heat shock 70kDa protein 1A (NP_001243852.1) in Equus caballus

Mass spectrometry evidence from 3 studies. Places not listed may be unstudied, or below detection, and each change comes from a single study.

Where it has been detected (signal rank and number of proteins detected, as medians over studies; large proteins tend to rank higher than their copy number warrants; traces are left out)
gluteal muscle — #79 of 310 (1 study)
conceptus — #480 of 730 (1 study)

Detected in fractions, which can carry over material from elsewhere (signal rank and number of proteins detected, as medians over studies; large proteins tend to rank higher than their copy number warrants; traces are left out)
uterine fluid, extracellular vesicles — #89 of 950 (1 study)